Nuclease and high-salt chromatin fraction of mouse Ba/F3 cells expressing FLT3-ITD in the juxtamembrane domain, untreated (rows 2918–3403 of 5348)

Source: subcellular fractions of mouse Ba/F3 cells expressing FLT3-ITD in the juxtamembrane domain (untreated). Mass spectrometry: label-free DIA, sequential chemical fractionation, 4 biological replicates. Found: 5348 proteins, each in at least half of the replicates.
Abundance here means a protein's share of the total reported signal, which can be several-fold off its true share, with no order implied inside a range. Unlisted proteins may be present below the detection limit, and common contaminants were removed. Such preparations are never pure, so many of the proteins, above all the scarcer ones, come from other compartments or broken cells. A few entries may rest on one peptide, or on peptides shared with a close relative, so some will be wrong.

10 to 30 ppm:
gene	accession	annotated in
2410004B18Rik	2410004B18Rik	
Aars2	Q14CH7	mitochondrion
Abcb6	Q9DC29	cell membrane and mitochondrion
Abcc1	O35379	cell membrane and basolateral cell membrane
Acad12	Acad12	
Acbd4	Acbd4	
Acbd5	Q5XG73	peroxisome
Acd	Q5EE38	nucleus and chromosome
Actb	P60710	cytoplasm and cytoskeleton
Actr1b	Q8R5C5	cytoplasm and cytoskeleton
Adam17	Q9Z0F8	cell membrane and secreted
Adam8	Q05910	membrane
Adck1	Q9D0L4	mitochondrion
Adpgk	Q8VDL4	secreted
Adprhl2	Adprhl2	
Aff4	Q9ESC8	nucleus and chromosome
Agpat3	Q9D517	endoplasmic reticulum and nucleus
Alg1	Q921Q3	endoplasmic reticulum
Alg10b	Q3UGP8	endoplasmic reticulum
Alg6	Q3TAE8	endoplasmic reticulum
Angptl2	Q9R045	secreted
Ankrd11	E9Q4F7	nucleus
Ankrd17	Q99NH0	cytoplasm and nucleus
Anxa11	P97384	cytoplasm and melanosome
Ap3d1	O54774	cytoplasm and Golgi
Arf6	P62331	cytoplasm and cytosol
Arl6ip6	Q8BH07	nucleus
Armc8	Q9DBR3	nucleus and cytoplasm
Asf1a	Q9CQE6	nucleus and chromosome
Asna1	Asna1	
Asxl1	P59598	nucleus
Asxl2	Q8BZ32	nucleus
Atic	Q9CWJ9	cytoplasm and cytosol
Atp23	Q9CWQ3	
Atxn2	O70305	cytoplasm
Atxn7l3	A2AWT3	nucleus
Aurkaip1	Q9DCJ7	mitochondrion and nucleus
B3gat3	P58158	Golgi
B3GNT2	Q9Z222	Golgi
B4galt5	Q9JMK0	Golgi
B4gat1	Q8BWP8	Golgi
Bag1	Q60739	nucleus and cytoplasm
Bag6	Q9Z1R2	cytoplasm and cytosol
Bcat2	O35855	mitochondrion
Bend3	Q6PAL0	nucleus and nucleolus
Bnip3l	Q9Z2F7	nucleus and endoplasmic reticulum
Bola1	Q9D8S9	mitochondrion
Brcc3	P46737	nucleus and cytoplasm
Brd9	Q3UQU0	nucleus
Brpf3	B2KF05	nucleus
Bud23	Q9CY21	nucleus and nucleoplasm
Cabin1	Cabin1	
Cad	B2RQC6	cytoplasm and nucleus
Camk2g	Q923T9	sarcoplasmic reticulum membrane
Camlg	P49070	endoplasmic reticulum
Capg	P24452	nucleus and cytoplasm
Capn1	O35350	cytoplasm and cell membrane
Casp7	P97864	cytoplasm and cytosol
Casp8ap2	Q9WUF3	cytoplasm and nucleus
Cast	P51125	
Cbx6	Q9DBY5	nucleus and chromosome
Ccdc59	Q8R2N0	nucleus
Ccnl2	Q9JJA7	nucleus and nucleoplasm
Cd63	P41731	cell membrane and lysosome
Cdc20	Q9JJ66	cytoplasm and cytoskeleton
Cdc45	Q9Z1X9	nucleus
Cdk5rap1	Q8BTW8	mitochondrion
Cdkn2aipnl	Q9D211	
Cds2	Q99L43	endoplasmic reticulum
Cenpa	O35216	nucleus and chromosome
Cenpi	Q8K1K4	nucleus and chromosome
Cenps	Q9D084	nucleus and chromosome
Cenpu	Q8C4M7	cytoplasm and nucleus
Chchd1	Q9CQA6	mitochondrion and nucleus
Chchd2	Q9D1L0	nucleus and mitochondrion
Chchd6	Q91VN4	mitochondrion
Chd9	Q8BYH8	cytoplasm and nucleus
Chmp1b2	Q9CQD4	cytoplasm and cytosol
Chsy1	Q6ZQ11	Golgi and secreted
Clk1	P22518	nucleus
Clk2	O35491	nucleus
Clp1	Q99LI9	nucleus
Clspn	Q80YR7	nucleus
Cltb	Q6IRU5	cytoplasmic vesicle membrane and membrane
Cmc2	Q8K199	mitochondrion
Cnep1r1	Q3UJ81	nucleus and cytoplasm
Cnp	P16330	membrane and melanosome
Commd3	Q63829	cytoplasm and nucleus
Copg2	Q9QXK3	cytoplasm and cytosol
Cops4	O88544	cytoplasm and nucleus
Cops5	O35864	cytoplasm and cytosol
Coq5	Q9CXI0	mitochondrion
Coq8a	Q60936	mitochondrion
Coq8b	Q566J8	mitochondrion and cytoplasm
Cox10	Q8CFY5	mitochondrion
Cox18	Q8VC74	mitochondrion
Cox7b	P56393	mitochondrion
Cpd	O89001	cell membrane
Crkl	P47941	
Cul2	Q9D4H8	nucleus
Cyb5a	P56395	endoplasmic reticulum and microsome membrane
Cyba	Q61462	cell membrane
Dap	Q91XC8	
Dbi	P31786	endoplasmic reticulum and Golgi
Dcun1d5	Q9CXV9	nucleus and cytoplasm
Ddx28	Q9CWT6	nucleus and mitochondrion
Dhx29	Q6PGC1	cytoplasm
Dhx34	Q9DBV3	
Diaph1	O08808	cell membrane and cell projection
Diaph3	Q9Z207	cytoplasm and nucleus
Dip2b	Q3UH60	cell projection and dendrite
Dipk2a	Q3USZ8	Golgi and cytoplasmic vesicle
Dmac1	Q9CQ00	mitochondrion
Dnajc7	Q9QYI3	cytoplasm and nucleus
Dnm2	P39054	cytoplasm and cytoskeleton
Dock11	A2AF47	
Dus3l	Q91XI1	
Dync1i2	O88487	cytoplasm and cytoskeleton
E2f6	O54917	nucleus
Eef1a2	P62631	endoplasmic reticulum
Efr3a	Q8BG67	cell membrane and cytoplasm
Eif4e2	Q8BMB3	cytoplasm and p-body
Eml3	Q8VC03	cytoplasm and cytoskeleton
Engase	Q8BX80	cytoplasm and cytosol
Entpd6	Q3U0P5	Golgi and secreted
Ep300	B2RWS6	cytoplasm and nucleus
Epb41l2	O70318	cytoplasm and cytoskeleton
Epc1	Q8C9X6	nucleus and cytoplasm
Epc2	Q8C0I4	nucleus
Eps15l1	Q60902	cell membrane and nucleus
Erbin	Q80TH2	cell junction and hemidesmosome
Ergic2	Q9CR89	endoplasmic reticulum and Golgi
Ergic3	Q9CQE7	endoplasmic reticulum and Golgi
Ern1	Q9EQY0	endoplasmic reticulum
Esco1	Q69Z69	nucleus and chromosome
Espl1	P60330	cytoplasm and nucleus
Ess2	O70279	nucleus
Ethe1	Q9DCM0	cytoplasm and nucleus
Exoc4	O35382	midbody and midbody ring
Exoc7	O35250	cytoplasm and cytosol
Ext2	P70428	Golgi and endoplasmic reticulum
Ezh1	P70351	nucleus
Fam20b	Q8VCS3	Golgi
Far2	Q7TNT2	peroxisome
Fbxl6	Q9QXW0	
Fbxo11	Q7TPD1	nucleus and chromosome
Fes	P16879	cytoplasm and cytosol
Flii	Q9JJ28	nucleus and cytoplasm
Fnbp1	Q80TY0	cytoplasm and cytoskeleton
Fosl1	P48755	nucleus
G6pc3	Q6NSQ9	endoplasmic reticulum
Gabpa	Q00422	nucleus
Gba	Gba	
Gdi2	Q61598	cytoplasm and membrane
Gdpd1	Q9CRY7	cytoplasm and membrane
Gemin4	Gemin4	
Gemin5	Q8BX17	nucleus and nucleoplasm
Gimap1	P70224	endoplasmic reticulum and Golgi
Gins1	Q9CZ15	nucleus and chromosome
Gins3	Q9CY94	nucleus and chromosome
Gins4	Q99LZ3	nucleus and chromosome
Git1	Q68FF6	cytoplasm and presynapse
Glce	Q9EPS3	Golgi
Glipr2	Q9CYL5	Golgi
Glrx2	Q923X4	mitochondrion and nucleus
Gmip	Q6PGG2	
Gnai3	Q9DC51	cytoplasm and cell membrane
Golga3	P55937	cytoplasm and Golgi
Golga5	Q9QYE6	Golgi
Gorasp1	Q91X51	Golgi
Gpank1	Q61858	
Gpatch1	Q9DBM1	
Gpatch8	A2A6A1	
Gps1	Q99LD4	cytoplasm and nucleus
Gps2	Q921N8	nucleus and mitochondrion
Gpx4	O70325	mitochondrion and cytoplasm
Gsk3a	Q2NL51	
Gsr	P47791	mitochondrion and cytoplasm
Gstm5	P48774	cytoplasm
Gtf2a1	Q99PM3	nucleus
Gzf1	Q4VBD9	nucleus and cytoplasm
Hars	Hars	
Has1	Q61647	membrane
Hbs1l	Q69ZS7	cytoplasm
Hdac6	Q9Z2V5	cytoplasm and cytoskeleton
Hdhd5	Q91WM2	
Hgsnat	Q3UDW8	lysosome
Hltf	Q6PCN7	cytoplasm and nucleus
Hmbox1	Q8BJA3	nucleus and cytoplasm
Hmgcl	P38060	mitochondrion and peroxisome
Homez	Q80W88	nucleus
Hsd17b11	Q9EQ06	endoplasmic reticulum and lipid droplet
Hspa1l	P16627	
Hspbp1	Q99P31	
Iars	Iars	
Icam2	P35330	membrane and cell projection
Icmt	Q9EQK7	endoplasmic reticulum
Ifitm3	Q9CQW9	cell membrane and late endosome membrane
Ilk	O55222	cell junction and focal adhesion
Ilvbl	Q8BU33	endoplasmic reticulum
Impad1	Impad1	
Ing2	Q9ESK4	nucleus
Ino80d	Q66JY2	nucleus
Irgm1	Q60766	Golgi and cell membrane
Isoc2a	P85094	cytoplasm and nucleus
Itgae	Q60677	membrane
Itprid2	Q922B9	cytoplasm
Itsn2	Q9Z0R6	cytoplasm
Jarid2	Q62315	nucleus
Jmjd6	Q9ERI5	nucleus and nucleoplasm
Kansl3	A2RSY1	nucleus and mitochondrion
Kat2a	Q9JHD2	nucleus and chromosome
Kdm7a	Q3UWM4	nucleus
Kmt5a	Q2YDW7	nucleus and chromosome
Kti12	Q9D1R2	
L3mbtl2	P59178	nucleus
Lamp2	P17047	lysosome and endosome membrane
Lamtor1	Q9CQ22	lysosome and late endosome membrane
Lap3	Q9CPY7	cytoplasm
Lgmn	O89017	lysosome
Limk2	O54785	cytoplasm and cytoskeleton
Lin9	Q8C735	nucleus and nucleoplasm
Lnpep	Q8C129	cell membrane and endomembrane system
Lpcat1	Q3TFD2	endoplasmic reticulum and Golgi
Lrch1	P62046	cytoplasm
Lrrc8c	Q8R502	cell membrane and endoplasmic reticulum
Lrrfip2	Q91WK0	
Lsm14b	Q8CGC4	cytoplasm and cytoplasmic ribonucleoprotein granule
Lyn	P25911	cell membrane and nucleus
Lyz1	P17897	secreted
Maip1	Q8BHE8	mitochondrion
Map7d1	A2AJI0	cytoplasm and cytoskeleton
Mapk1	P63085	cytoplasm and cytoskeleton
Mcee	Q9D1I5	mitochondrion
Mcl1	P97287	membrane and cytoplasm
Mcm10	Q0VBD2	nucleus
Mcoln3	Q8R4F0	early endosome membrane and late endosome membrane
Mcrs1	Q99L90	nucleus and nucleolus
Med12	A2AGH6	nucleus
Med13l	Q6JPI3	nucleus
Med18	Q9CZ82	nucleus
Med21	Q9CQ39	nucleus
Med26	Q7TN02	nucleus
Med6	Q921D4	nucleus
Mettl9	Q9EPL4	endoplasmic reticulum and mitochondrion
Mfge8	P21956	membrane and secreted
Mgmt	P26187	nucleus
Mgst3	Q9CPU4	mitochondrion
Micall2	Q3TN34	cell membrane and cell junction
Mis12	Q9CY25	chromosome and centromere
Mlh1	Q9JK91	nucleus and chromosome
Mlxip	Q2VPU4	cytoplasm and nucleus
Mlycd	Q99J39	cytoplasm and mitochondrion
Mocs1	Q5RKZ7	
Mpp1	P70290	cell membrane and cell projection
Mpv17	P19258	mitochondrion
Mrpl42	Q9CPV3	mitochondrion
Mrps11	Q9DCA2	mitochondrion
Mterf2	Q8BKY8	mitochondrion
Mterf3	Q8R3J4	mitochondrion
Mtfr1l	Q9CWE0	mitochondrion
Mtg2	Mtg2	
Mtif3	Q9CZD5	mitochondrion
Mtnd3	Mtnd3	
Mto1	Q923Z3	mitochondrion
Mtor	Q9JLN9	lysosome and endoplasmic reticulum
Mvb12a	Q78HU3	cytoplasm and cytoskeleton
Myb	P06876	nucleus
Naa25	Q8BWZ3	cytoplasm
Nabp2	Q8R2Y9	nucleus
Napsa	O09043	secreted
Nars2	Q8BGV0	mitochondrion
Ncf1	Q09014	cytoplasm and cytosol
Ndel1	Q9ERR1	cytoplasm and cytoskeleton
Ndst1	Q3UHN9	Golgi
Ndufaf7	Q9CWG8	mitochondrion
Nek7	Q9ES74	nucleus and cytoplasm
Nemf	Q8CCP0	cytoplasm and cytosol
Nfic	P70255	nucleus
Nktr	P30415	cell membrane
Nmt2	O70311	cytoplasm and membrane
Nsun4	Nsun4	
Nt5dc3	Q3UHB1	
Ogg1	O08760	nucleus and nucleoplasm
Ola1	Q9CZ30	cytoplasm and nucleus
Otud6b	Q8K2H2	
Oxsm	Q9D404	mitochondrion
Paxip1	Q6NZQ4	nucleus and chromosome
Pcbd2	Q9CZL5	
Pccb	Q99MN9	mitochondrion
Pced1b	Q8BGX1	
Pcgf1	Q8R023	nucleus
Pdcd7	Q9WTY1	nucleus
Pdf	S4R2K0	mitochondrion
Pdhx	Q8BKZ9	mitochondrion
Pdlim2	Q8R1G6	cytoplasm and cytoskeleton
Pecam1	Q08481	cell membrane and membrane raft
Pelo	Q80X73	cytoplasm
Pet117	P0DJF2	mitochondrion
Pex10	B1AUE5	peroxisome
Pfdn2	O70591	nucleus and cytoplasm
Phf12	Q5SPL2	nucleus
Phldb1	Q6PDH0	
Pias1	O88907	nucleus and pml body
Pigo	Q9JJI6	endoplasmic reticulum
Pih1d1	Q9CQJ2	nucleus
Pimreg	Q8BFY7	nucleus and nucleolus
Pin1	Q9QUR7	nucleus and cytoplasm
Pip4p2	Q9CZX7	late endosome membrane and lysosome
Plaa	P27612	nucleus and cytoplasm
Plcb2	A3KGF7	
Plcb3	P51432	cytoplasm and membrane
Pms2	P54279	nucleus
Pnpla6	Q3TRM4	endoplasmic reticulum
Pole4	Q9CQ36	nucleus
Polr3a	Polr3a	
Ppa1	Q9D819	cytoplasm
Ppid	Q9CR16	cytoplasm and nucleus
Ppip5k2	Q6ZQB6	cytoplasm and cytosol
Ppp4r3b	Q922R5	cytoplasm and cytoskeleton
Prkra	Q9WTX2	cytoplasm and perinuclear region
Prr12	E9PYL2	nucleus and postsynaptic density
Psma4	Q9R1P0	cytoplasm and nucleus
Psmb3	Q9R1P1	cytoplasm and nucleus
Psmb8	P28063	cytoplasm and nucleus
Psmc3ip	O35047	nucleus
Psmd3	P14685	
Psmd8	Q9CX56	
Ptdss1	Q99LH2	endoplasmic reticulum
Ptges2	Q8BWM0	Golgi and nucleus
Ptpn18	Q61152	nucleus and cytoplasm
Ptpre	P49446	cell membrane and cytoplasm
Pus1	Q9WU56	nucleus and cytoplasm
Pym1	Q8CHP5	cytoplasm and nucleus
Pyroxd2	Q3U4I7	mitochondrion
Qars	Qars	
R3hdm1	R3hdm1	
Ralgapb	Q8BQZ4	
Rasa1	Rasa1	
Rasal3	Q8C2K5	cytoplasm and cell cortex
Rb1	P13405	nucleus and cytoplasm
Rbm47	Q91WT8	nucleus and cytoplasm
Rbm4b	Q8VE92	nucleus and nucleolus
Rdh12	Q8BYK4	
Rdh14	Q9ERI6	
Reep3	Q99KK1	endoplasmic reticulum
Retsat	Q64FW2	endoplasmic reticulum
Rhot2	Q8JZN7	mitochondrion
Rnf121	Q8R1Z9	endoplasmic reticulum
Rnf169	E9Q7F2	chromosome and nucleus
Rpap3	Q9D706	
Rpp14	Q9CQH8	nucleus and nucleolus
Rps6ka1	P18653	nucleus and cytoplasm
Rsl24d1	Q99L28	nucleus and nucleolus
Rtf1	A2AQ19	nucleus and nucleoplasm
Rxrb	P28704	nucleus and cytoplasm
S100pbp	Q9D5K4	nucleus
Saraf	Q8R3Q0	endoplasmic reticulum
Sbds	P70122	cytoplasm and nucleus
Sde2	Q8K1J5	nucleus and cytoplasm
Sdhd	Q9CXV1	mitochondrion
Senp1	P59110	nucleus and cytoplasm
Sephs1	Q8BH69	cell membrane and nucleus
Sfmbt2	Q5DTW2	nucleus
Sgo1	Q9CXH7	nucleus and chromosome
Sh3bgrl	Q9JJU8	cytoplasm and cytosol
Sh3bp1	P55194	cell projection and cell junction
Shoc2	O88520	cytoplasm and nucleus
Shprh	Q7TPQ3	
Sigmar1	O55242	nucleus and cytoplasmic vesicle
Sike1	Q9CPR7	cytoplasm
Slain2	Q8CI08	cytoplasm and cytoskeleton
Slc25a16	Q8C0K5	mitochondrion
Slc25a20	Q9Z2Z6	mitochondrion
Slc25a22	Q9D6M3	mitochondrion
Slc25a51	Q5HZI9	mitochondrion
Slc30a1	Q60738	cell membrane and basolateral cell membrane
Slc30a6	Q8BJM5	Golgi
Slc35c1	Q8BLX4	Golgi
Slc9a3r1	Slc9a3r1	
Slf2	Q6P9P0	nucleus and pml body
Slfn8	B1ARD8	cytoplasm
Slmap	Q3URD3	cell membrane and sarcolemma
Slx4	Q6P1D7	nucleus
Smad4	P97471	cytoplasm and nucleus
Smap1	Q91VZ6	cell membrane
Smarcad1	Q04692	nucleus and chromosome
Smarcal1	Q8BJL0	nucleus
Smim11a	Smim11a	
Smim12	Q78RX3	membrane
Smim4	Smim4	
Snrnp35	Q9D384	nucleus
Sntb2	Q61235	membrane and cytoplasmic vesicle
Snx2	Q9CWK8	early endosome membrane and cell projection
Sp100	O35892	nucleus and pml body
Sp3	O70494	nucleus and pml body
Sp9	Q64HY3	nucleus
Spata5	Spata5	
Spc24	Q9D083	nucleus and chromosome
Srebf2	Q3U1N2	endoplasmic reticulum and Golgi
Srgn	P13609	cytoplasmic granule and cytolytic granule
Ss18	Q62280	nucleus
St6gal1	Q64685	Golgi and secreted
Steap3	Q8CI59	endosome membrane
Stk10	O55098	cell membrane
Stk26	Q99JT2	cytoplasm and Golgi
Stx16	Q8BVI5	Golgi
Stx18	Q8VDS8	endoplasmic reticulum and Golgi
Stx4	P70452	cell membrane and cell projection
Stx6	Q9JKK1	Golgi and recycling endosome membrane
Stxbp2	Q64324	
Stxbp3	Q60770	cytoplasm and cytosol
Supt3	Supt3	
Taf13	P61216	nucleus
Tars	Tars	
Tbc1d10b	Q8BHL3	cytoplasm
Terf1	P70371	nucleus and chromosome
Tet3	Q8BG87	nucleus and chromosome
Tex30	Q3TUU5	
Tfpt	Q3U1J1	nucleus
Tgm2	P21981	cytoplasm and cytosol
Thap1	Q8CHW1	nucleus and nucleoplasm
Ticrr	Q8BQ33	nucleus
Timm17a	Q9Z0V8	mitochondrion
Tinf2	Q9QXG9	nucleus and chromosome
Tkt	P40142	
Tle6	Q9WVB3	cytoplasm and nucleus
Tmem161a	Q8VCA6	membrane
Tmem165	P52875	Golgi
Tmem223	Q9CQE2	mitochondrion
Tmem230	Q8CIB6	membrane and cytoplasmic vesicle
Tmem258	P61166	membrane and endoplasmic reticulum
Tmem30a	Q8VEK0	membrane and cell membrane
Tmem41b	Q8K1A5	endoplasmic reticulum and endomembrane system
Tmem68	Q9D850	endoplasmic reticulum
Tmem9b	Q9JJR8	lysosome and early endosome membrane
Tnpo3	Q6P2B1	nucleus and cytoplasm
Tpp2	Q64514	cytoplasm and nucleus
Trim25	Q61510	cytoplasm and stress granule
Trpv2	Q9WTR1	cell membrane and cytoplasm
Ttc14	Q9CSP9	
Tuba4a	P68368	cytoplasm and cytoskeleton
Tubg1	P83887	cytoplasm and cytoskeleton
Tyw1	Q8BJM7	
Ube2a	Q9Z255	late endosome and lysosome
Ube4a	E9Q735	cytoplasm
Ubxn1	Q922Y1	cytoplasm
Uhrf1bp1l	Uhrf1bp1l	
Unk	Q8BL48	cytoplasm
Upf3b	Upf3b	
Uqcrh	P99028	mitochondrion
Use1	Q9CQ56	endoplasmic reticulum
Usp19	Q3UJD6	endoplasmic reticulum
Vps11	Q91W86	late endosome membrane and lysosome
Vps13c	Q8BX70	mitochondrion and lipid droplet
Vps16	Q920Q4	late endosome membrane and lysosome
Vps25	Q9CQ80	cytoplasm and endosome membrane
Vps33b	P59016	late endosome membrane and lysosome
Vps36	Q91XD6	cytoplasm and endosome
Vti1a	O89116	Golgi
Washc3	Q9CR27	early endosome
Wdr74	Q8VCG3	nucleus and nucleolus
Wrap53	Q8VC51	nucleus and cajal body
Wrnip1	Q91XU0	nucleus and cytoplasm
Wwp2	Q9DBH0	nucleus
Xpot	Q9CRT8	nucleus and cytoplasm
Xrn1	P97789	cytoplasm
Xxylt1	Q3U4G3	endoplasmic reticulum
Xylt1	Q811B1	Golgi
Yif1b	Q9CX30	endoplasmic reticulum and Golgi
Ythdc2	B2RR83	cytoplasm and perinuclear region
Zbtb11	G5E8B9	nucleus and nucleolus
Zbtb4	Q5F293	nucleus and chromosome
Zc3h10	Q8R205	nucleus
Zdhhc21	Q9D270	Golgi and cell membrane
Zeb1	Q64318	nucleus
Zfp362	Zfp362	
Zhx2	Q8C0C0	nucleus
Zkscan3	Q91VW9	nucleus and cytoplasm
Zmym5	Q3U2E2	nucleus
Znf367	Q0VDT2	nucleus
Znf598	Q80YR4	cytoplasm and cytosol
Znf710	Q3U288	nucleus
Zrsr2	Q62377	nucleus
Zw10	O54692	cytoplasm and endoplasmic reticulum
Zzz3	Q6KAQ7	nucleus